**gpd-1, Glyceraldehyde-3-phosphate dehydrogenase 1 in Caenorhabditis elegans [P04970]**

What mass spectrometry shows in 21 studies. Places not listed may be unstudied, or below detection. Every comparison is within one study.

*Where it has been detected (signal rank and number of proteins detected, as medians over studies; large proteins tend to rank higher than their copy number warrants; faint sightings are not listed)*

- embryo  #26 of 1900 (1 study)
- whole animal  #100 of 4100 (2 studies, 46 to 150)
- gonad  #110 of 2500 (1 study)
- dauer larva  #130 of 3100 (1 study)
- larva  #190 of 3300 (1 study)
- intestine  #170 of 2100 (1 study)
- whole body  #220 of 3300 (6 studies, 50 to 640)
- whole organism  #370 of 3500 (3 studies, 290 to 690)
- adult worm  #390 of 2100 (1 study)
- young adult  #1000 of 3300 (2 studies, 180 to 1900)
- gravid adult  #1900 of 3400 (1 study)

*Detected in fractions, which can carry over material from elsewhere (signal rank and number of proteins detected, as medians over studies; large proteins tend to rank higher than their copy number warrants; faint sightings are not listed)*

- whole-animal lysate, soluble fraction  #320 of 4000 (1 study)
- whole-animal lysate, insoluble fraction  #280 of 2700 (1 study)

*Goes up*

- whole adult C. elegans worms | day 5 vs day 1 of adulthood, wild type | 1.7× (n=4)
- 1-day-old adult Caenorhabditis elegans wild-type worms | cisplatin (300 ug/ml, 6 h) vs untreated | 1.6× (n=4)
- 1-day-old adult Caenorhabditis elegans sek-1 mutant worms | cisplatin (300 ug/ml, 6 h) vs untreated, in sek-1 mutants | 1.7× (n=4)

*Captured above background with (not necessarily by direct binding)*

- TurboID proximity-labelling pull-downs from adult Caenorhabditis elegans | TurboID::PRG-1 pull-down vs TurboID::PIE-1 3'UTR control | 3.3× (n=3)
- TurboID proximity-labelling pull-downs from adult Caenorhabditis elegans | TurboID::NPP-14 pull-down vs TurboID::PIE-1 3'UTR control | 3× (n=3)
- streptavidin pull-downs from whole-worm lysates of Caenorhabditis elegans | SUTU-7::TurboID pull-down vs rab-3 promoter TurboID control pull-down | 15× (n=3)

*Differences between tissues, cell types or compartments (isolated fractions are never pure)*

- Caenorhabditis elegans | gonad vs intestine, tissue pooled from five worms | 1.6× higher (n=4)